Title: Proteins in colon biopsies from people with severe ulcerative colitis without infliximab treatment (1 to 367 of 4781)

Endoscopic biopsies of colonic mucosa were taken from patients with severe ulcerative colitis who had never received infliximab, and the tissue was ground and analysed by label-free mass spectrometry. Ulcerative colitis is a chronic inflammatory disease of the colonic lining. Infliximab is an antibody that neutralises the inflammatory cytokine TNF-alpha. These untreated severe cases served as an inflammation-severity reference in a study of why some patients do not respond to infliximab.

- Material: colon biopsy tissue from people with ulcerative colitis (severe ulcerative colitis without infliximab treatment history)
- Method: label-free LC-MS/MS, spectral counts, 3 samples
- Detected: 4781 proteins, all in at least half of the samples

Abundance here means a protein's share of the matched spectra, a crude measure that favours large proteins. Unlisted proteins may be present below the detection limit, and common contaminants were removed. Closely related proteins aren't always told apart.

- HBB | 0.95%
- ALB | 0.87%
- HBA1 | 0.77%
- ACTB | 0.67%
- AHNAK | 0.64%
- PLEC | 0.48%
- VIM | 0.45%
- FLNA | 0.38%
- MYH9 | 0.32%
- GAPDH | 0.32%
- COL6A3 | 0.3%
- FCGBP | 0.3%
- TLN1 | 0.3%
- LTF | 0.27%
- SPTAN1 | 0.25%
- MPO | 0.25%
- P0DOX5 – Immunoglobulin gamma-1 heavy chain | 0.25%
- FBN1 | 0.23%
- FLNB | 0.23%
- APOB | 0.23%
- HSP90B1 | 0.23%
- TF | 0.23%
- KRT8 | 0.22%
- FN1 | 0.22%
- DYNC1H1 | 0.21%
- KRT19 | 0.21%
- VCL | 0.21%
- C3 | 0.2%
- SPTBN1 | 0.19%
- HSPG2 | 0.19%
- HSPA5 | 0.19%
- HP | 0.19%
- FGB | 0.19%
- ACTN4 | 0.18%
- IQGAP1 | 0.18%
- MUC2 | 0.18%
- PPIA | 0.17%
- P4HB | 0.17%
- A2M | 0.17%
- DEFA1 | 0.16%
- FGG | 0.16%
- S100A9 | 0.16%
- TUBB | 0.16%
- LCP1 | 0.16%
- ACTA2 | 0.16%
- COL12A1 | 0.16%
- TNC | 0.15%
- AGR2 | 0.15%
- CFH | 0.15%
- PKM | 0.15%
- PGK1 | 0.15%
- FGA | 0.15%
- IGHA1 | 0.15%
- RRBP1 | 0.14%
- HSPA8 | 0.14%
- PDIA3 | 0.14%
- VWF | 0.14%
- HSP90AB1 | 0.14%
- ANXA6 | 0.14%
- CLTC | 0.14%
- PFN1 | 0.14%
- EEF2 | 0.13%
- VCP | 0.13%
- MMP9 | 0.13%
- ALDOA | 0.13%
- TUBA1B | 0.13%
- COL14A1 | 0.12%
- LMNA | 0.12%
- ANXA2 | 0.12%
- PRKDC | 0.12%
- MYH11 | 0.12%
- HNRNPM | 0.12%
- MSN | 0.12%
- HPX | 0.11%
- SERPINA1 | 0.11%
- TPI1 | 0.11%
- MYH14 | 0.11%
- HYOU1 | 0.11%
- APOA1 | 0.11%
- CALR | 0.11%
- FASN | 0.11%
- LRP1 | 0.11%
- PDIA4 | 0.11%
- HNRNPA2B1 | 0.11%
- PPIB | 0.11%
- TKT | 0.11%
- MVP | 0.11%
- NID2 | 0.11%
- UBA1 | 0.11%
- LAMB1 | 0.11%
- CAT | 0.11%
- PRDX1 | 0.11%
- PLG | 0.1%
- EPX | 0.1%
- ATP5F1B | 0.1%
- EEA1 | 0.1%
- ACO2 | 0.1%
- EEF1A1 | 0.1%
- ENO1 | 0.1%
- PDCD6IP | 0.1%
- ITGAM | 0.099%
- COL6A1 | 0.098%
- WDR1 | 0.098%
- PTPRC | 0.098%
- C4A | 0.097%
- PRKCSH | 0.097%
- MYOF | 0.095%
- GDI2 | 0.094%
- LAP3 | 0.094%
- CCT5 | 0.093%
- GANAB | 0.093%
- ITGB2 | 0.092%
- LAMC1 | 0.092%
- EMILIN1 | 0.092%
- STIP1 | 0.091%
- ANXA1 | 0.09%
- YWHAE | 0.09%
- LTA4H | 0.09%
- PSME1 | 0.089%
- SELENBP1 | 0.089%
- P0DOX2 – Immunoglobulin alpha-2 heavy chain | 0.089%
- HSPA4 | 0.089%
- ACTN1 | 0.088%
- KRT20 | 0.088%
- EPPK1 | 0.088%
- LGALS1 | 0.088%
- GSN | 0.087%
- HSPB1 | 0.087%
- COL1A1 | 0.087%
- HSPA1A | 0.086%
- LAMA5 | 0.086%
- PABPC1 | 0.085%
- DDX17 | 0.085%
- ATP1A1 | 0.085%
- CA1 | 0.084%
- TAGLN2 | 0.084%
- HDLBP | 0.084%
- CAPZB | 0.084%
- F2 | 0.084%
- TPM4 | 0.083%
- SAMHD1 | 0.083%
- ATP5F1A | 0.083%
- ATIC | 0.082%
- KTN1 | 0.082%
- IGF2R | 0.082%
- DPYSL2 | 0.081%
- KHSRP | 0.081%
- H2AC7 | 0.081%
- STAB1 | 0.08%
- CFL1 | 0.08%
- SND1 | 0.08%
- TXNDC5 | 0.079%
- PGAM1 | 0.079%
- PIGR | 0.079%
- LDHA | 0.079%
- MYL6 | 0.079%
- PSAP | 0.078%
- HNRNPA1 | 0.077%
- CAST | 0.077%
- GC | 0.077%
- TNXB | 0.076%
- SFPQ | 0.076%
- MZB1 | 0.076%
- MDH2 | 0.076%
- IDH2 | 0.076%
- H2BC5 | 0.076%
- CAP1 | 0.076%
- NCL | 0.076%
- LMNB1 | 0.075%
- CP | 0.075%
- TPR | 0.075%
- KRT18 | 0.075%
- ITGB4 | 0.075%
- PDLIM1 | 0.075%
- PNP | 0.075%
- MTHFD1 | 0.074%
- ANPEP | 0.074%
- CAPN1 | 0.074%
- HUWE1 | 0.073%
- CTNND1 | 0.073%
- HNRNPK | 0.073%
- CLCA1 | 0.072%
- COPA | 0.072%
- RNF213 | 0.072%
- TCP1 | 0.072%
- CALD1 | 0.072%
- ANXA4 | 0.072%
- NPEPPS | 0.072%
- ALDH1A1 | 0.071%
- TNKS1BP1 | 0.071%
- ITIH4 | 0.071%
- ANXA5 | 0.07%
- CALU | 0.07%
- HSPE1 | 0.07%
- TAGLN | 0.07%
- IGHM | 0.07%
- PDIA6 | 0.07%
- UGP2 | 0.07%
- SPTA1 | 0.069%
- HNRNPC | 0.069%
- SERPINB1 | 0.069%
- NME2 | 0.069%
- CTNNA1 | 0.068%
- GLUD1 | 0.068%
- VASP | 0.068%
- CD163 | 0.068%
- H4C1 | 0.068%
- TGM2 | 0.068%
- TGFBI | 0.068%
- EHD1 | 0.068%
- ACTR3 | 0.068%
- HSP90AA1 | 0.068%
- ACLY | 0.068%
- CCT8 | 0.067%
- COL6A2 | 0.067%
- CTSG | 0.067%
- ITGB1 | 0.067%
- PGM1 | 0.066%
- PPA1 | 0.066%
- EIF3A | 0.066%
- GPI | 0.066%
- ACO1 | 0.065%
- EIF4A1 | 0.065%
- HSPD1 | 0.065%
- NAMPT | 0.065%
- SERPINC1 | 0.065%
- ANXA11 | 0.065%
- C4BPA | 0.065%
- TUFM | 0.065%
- AKR1A1 | 0.065%
- SEPTIN9 | 0.065%
- DNM2 | 0.064%
- UGGT1 | 0.064%
- POSTN | 0.064%
- CDH17 | 0.064%
- STAT1 | 0.064%
- LAMA4 | 0.064%
- CTSD | 0.064%
- TALDO1 | 0.063%
- SERPINH1 | 0.063%
- CORO1A | 0.063%
- LGALS3 | 0.063%
- SPTB | 0.063%
- MAP4 | 0.063%
- NUCB2 | 0.063%
- AZU1 | 0.062%
- CNDP2 | 0.062%
- AHCY | 0.062%
- ANXA3 | 0.062%
- SEC31A | 0.062%
- ILF3 | 0.062%
- EPRS1 | 0.062%
- HSPA9 | 0.062%
- IDH1 | 0.062%
- DES | 0.062%
- CTTN | 0.061%
- PYGB | 0.061%
- LPP | 0.061%
- NID1 | 0.061%
- GSTP1 | 0.061%
- AP2B1 | 0.061%
- CCT7 | 0.061%
- GSTO1 | 0.061%
- JUP | 0.06%
- RACK1 | 0.06%
- FUBP1 | 0.06%
- SH3KBP1 | 0.059%
- LIMA1 | 0.059%
- NUCB1 | 0.059%
- TPM1 | 0.059%
- PSMC3 | 0.059%
- PLIN3 | 0.059%
- SEC16A | 0.059%
- DSP | 0.059%
- RPN1 | 0.059%
- HNRNPH1 | 0.058%
- HSD17B10 | 0.058%
- MRC1 | 0.058%
- PALLD | 0.058%
- CCT3 | 0.058%
- GNAI2 | 0.058%
- MXRA5 | 0.058%
- PRPH | 0.058%
- ERAP1 | 0.058%
- AK2 | 0.058%
- FKBP10 | 0.058%
- UQCRC1 | 0.057%
- PSMC4 | 0.057%
- HSPH1 | 0.057%
- IGHG2 | 0.057%
- VDAC1 | 0.057%
- LASP1 | 0.057%
- GLG1 | 0.057%
- CFB | 0.057%
- RPS3 | 0.057%
- CANX | 0.057%
- NSF | 0.057%
- FLNC | 0.056%
- EZR | 0.056%
- TPP2 | 0.056%
- PDHA1 | 0.056%
- CA2 | 0.055%
- UPF1 | 0.055%
- G6PD | 0.055%
- S100A8 | 0.055%
- TNS1 | 0.055%
- KPNB1 | 0.055%
- PGD | 0.055%
- P0DOX8 – Immunoglobulin lambda-1 light chain | 0.055%
- PRDX2 | 0.054%
- YWHAZ | 0.054%
- MISP | 0.054%
- RTCB | 0.054%
- SRSF1 | 0.054%
- CAND1 | 0.054%
- CBR1 | 0.054%
- GOT2 | 0.054%
- HBD | 0.053%
- RCN1 | 0.053%
- PAK2 | 0.053%
- ASS1 | 0.053%
- PCBP1 | 0.053%
- HNRNPD | 0.053%
- PA2G4 | 0.053%
- GOLGA3 | 0.053%
- COPB2 | 0.053%
- APOH | 0.053%
- SOD2 | 0.053%
- HADHA | 0.053%
- CALM1 | 0.053%
- ATP6V1B2 | 0.053%
- CD2AP | 0.053%
- SF3B2 | 0.052%
- HADHB | 0.052%
- PYGL | 0.052%
- SYNCRIP | 0.052%
- LSP1 | 0.052%
- LTBP4 | 0.052%
- PTPN6 | 0.052%
- G3BP1 | 0.052%
- ITGA6 | 0.052%
- KIF5B | 0.052%
- PSMA1 | 0.052%
- CTSC | 0.051%
- PARP4 | 0.051%
- LUM | 0.051%
- CTSB | 0.051%
- RNPEP | 0.051%
- DYSF | 0.051%
- IQGAP2 | 0.051%
- SUCLG2 | 0.051%
- PRDX6 | 0.051%
- IMPDH2 | 0.051%
- HNRNPL | 0.051%
- GFPT1 | 0.051%
- FBLN1 | 0.051%
- CCT2 | 0.051%
- LAMB2 | 0.05%
- PGM2 | 0.05%
- CKAP4 | 0.05%
- AZGP1 | 0.05%
- MYL12A | 0.05%
- ERP29 | 0.05%
- SCP2 | 0.05%
- P0DOX7 – Immunoglobulin kappa light chain | 0.049%
- DDB1 | 0.049%
- TJP2 | 0.049%

Neutrophil proteins such as myeloperoxidase, lactotransferrin, neutrophil defensin 1 and S100-A9 rank high, as expected from the granulocyte infiltration of actively inflamed mucosa. Goblet-cell products (MUC2, FCGBP, AGR2) and the simple-epithelium keratins 8 and 19 mark the colonic lining, alongside stromal collagens, fibrillin and tenascin. Hemoglobin, albumin, fibrinogen and haptoglobin near the top reflect blood and plasma held in the biopsies, which is typical of inflamed, bleeding mucosa.